## ano10a – anoctamin 10a in Danio rerio

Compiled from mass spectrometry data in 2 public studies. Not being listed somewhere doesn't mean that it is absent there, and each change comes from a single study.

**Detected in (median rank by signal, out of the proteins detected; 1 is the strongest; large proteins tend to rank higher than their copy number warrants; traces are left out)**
larval trunk	#640 of 5700 (1 study)
atrium	#3000 of 5300 (1 study)
ventricle	#3000 of 5000 (1 study)